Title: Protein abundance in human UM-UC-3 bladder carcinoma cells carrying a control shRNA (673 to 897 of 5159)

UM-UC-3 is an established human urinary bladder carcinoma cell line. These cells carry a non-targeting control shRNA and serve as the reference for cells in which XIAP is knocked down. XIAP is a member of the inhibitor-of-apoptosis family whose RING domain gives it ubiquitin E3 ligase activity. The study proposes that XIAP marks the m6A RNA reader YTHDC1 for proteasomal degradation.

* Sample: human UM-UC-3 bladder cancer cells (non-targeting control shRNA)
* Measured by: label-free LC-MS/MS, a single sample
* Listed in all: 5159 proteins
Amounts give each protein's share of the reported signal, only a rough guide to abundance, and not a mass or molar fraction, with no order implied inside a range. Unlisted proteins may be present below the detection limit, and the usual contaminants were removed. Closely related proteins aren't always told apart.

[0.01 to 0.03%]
gene	accession
ACACA	Q13085
ACADVL	P49748
ACIN1	Q9UKV3
ACSL3	O95573
AIMP1	Q12904
ALCAM	Q13740
ALDH7A1	P49419
ANLN	Q9NQW6
ANXA11	P50995
ANXA6	P08133
ANXA7	P20073
AP2A1	O95782
AP2M1	Q96CW1
AP3D1	O14617
APMAP	Q9HDC9
AQR	O60306
ARHGAP1	Q07960
ARPC1B	O15143
ARPC2	O15144
ATP1B3	P54709
ATP6V1A	P38606
ATP6V1C1	P21283
BAG2	O95816
BCLAF1	Q9NYF8
BRIX1	Q8TDN6
CDCP1	Q9H5V8
CDV3	Q9UKY7
CNBP	P62633
CNOT1	A5YKK6
CORO1B	Q9BR76
COX4I1	P13073
CRABP2	P29373
CRYZ	Q08257
CSNK2A1	P68400
CTNND1	O60716
CUL1	Q13616
CUL4A	Q13619
CYB5R3	P00387
CYCS	P99999
CYFIP1	Q7L576
DCTN2	Q13561
DDX39B	Q13838
DDX47	Q9H0S4
DIS3	Q9Y2L1
DLD	P09622
DLST	P36957
DNAJA2	O60884
DNAJC7	Q99615
DNAJC9	Q8WXX5
DOCK7	Q96N67
EBNA1BP2	Q99848
EDC4	Q6P2E9
EEF1A2	Q05639
EEF1E1	O43324
EFHD2	Q96C19
EIF1	P41567
EIF3K	Q9UBQ5
EIF5	P55010
EML4	Q9HC35
ERH	P84090
ERO1A	Q96HE7
ESD	P10768
EXOSC10	Q01780
FAF2	Q96CS3
FARSB	Q9NSD9
FDFT1	P37268
FKBP1A	P62942
FLII	Q13045
GLRX3	O76003
GNAI2	P04899
GNAS	Q5JWF2
GNB4	Q9HAV0
GPATCH4	Q5T3I0
GPD1L	Q8N335
GSTP1	P09211
GTPBP4	Q9BZE4
HACD3	Q9P035
HDAC2	Q92769
HEATR1	Q9H583
HK2	P52789
HMGB1	P09429
HMOX1	P09601
HNRNPF	P52597
HNRNPUL1	Q9BUJ2
HP1BP3	Q5SSJ5
HSPA14	Q0VDF9
IARS2	Q9NSE4
IER3IP1	Q9Y5U9
IGF2BP2	Q9Y6M1
IKBKG	Q9Y6K9
IST1	P53990
KIF2C	Q99661
KLC1	Q07866
KPNA3	O00505
LMAN1	P49257
LMAN2	Q12907
LTA4H	P09960
MAGOH	P61326
MAP1B	P46821
MAP2K2	P36507
MCCC2	Q9HCC0
MDN1	Q9NU22
ME2	P23368
METAP2	P50579
MSH2	P43246
MTOR	P42345
MTREX	P42285
MTX1	Q13505
MVP	Q14764
MYG1	Q9HB07
NAA10	P41227
NCAPH	Q15003
NDRG3	Q9UGV2
NME2	P22392
NOL6	Q9H6R4
NOP2	P46087
NPEPPS	P55786
NQO1	P15559
NSDHL	Q15738
NSF	P46459
NSFL1C	Q9UNZ2
NT5E	P21589
NUDCD1	Q96RS6
NUTF2	P61970
OGT	O15294
OTUB1	Q96FW1
PABPC4	Q13310
PABPN1	Q86U42
PAFAH1B3	Q15102
PDCD5	O14737
PDHB	P11177
PDLIM1	O00151
PEBP1	P30086
PFDN5	Q99471
PFDN6	O15212
PFN2	P35080
PGM3	O95394
PITPNB	P48739
PLAA	Q9Y263
PPID	Q08752
PPIF	P30405
PPP4R1	Q8TF05
PRDX5	P30044
PRIM1	P49642
PRRC2C	Q9Y520
PSIP1	O75475
PSMB3	P49720
PSMB4	P28070
PSMB5	P28074
PSMD12	O00232
PSMD4	P55036
PYGB	P11216
QARS1	P47897
RAB2A	P61019
RAB5B	P61020
RALY	Q9UKM9
RANBP2	P49792
RAP1B	P61224
RBM4	Q9BWF3
RDX	P35241
RPA1	P27694
RPS29	P62273
RRBP1	Q9P2E9
RTN3	O95197
RTRAF	Q9Y224
S100A10	P60903
SAR1A	Q9NR31
SART3	Q15020
SBDS	Q9Y3A5
SEC61A1	P61619
SH3KBP1	Q96B97
SKP1	P63208
SLIRP	Q9GZT3
SMARCC1	Q92922
SMU1	Q2TAY7
SNRNP70	P08621
SNRPA	P09012
SNRPD1	P62314
SNRPE	P62304
SNRPG	P62308
SNX1	Q13596
SNX2	O60749
SON	P18583
SPAG9	O60271
SRI	P30626
SRP54	P61011
SRP68	Q9UHB9
SRP9	P49458
SRRM2	Q9UQ35
SRSF2	Q01130
SRSF9	Q13242
SSBP1	Q04837
SUCLG2	Q96I99
SWAP70	Q9UH65
TATDN1	Q6P1N9
TCEA1	P23193
TCOF1	Q13428
TECR	Q9NZ01
TFAM	Q00059
THRAP3	Q9Y2W1
TMED10	P49755
TOMM34	Q15785
TOMM40	O96008
TPM2	P07951
TPP2	P29144
TRIP13	Q15645
TSFM	P43897
TWF1	Q12792
TWF2	Q6IBS0
TXNL1	O43396
U2AF1L5	P0DN76
UBAP2L	Q14157
UBE2C	O00762
UBE2L3	P68036
UBE2M	P61081
UMPS	P11172
UQCRC2	P22695
USP5	P45974
VAPA	Q9P0L0
VBP1	P61758
WASHC4	Q2M389
XPO5	Q9HAV4
XRN2	Q9H0D6
YWHAH	Q04917
ZC3HAV1	Q7Z2W4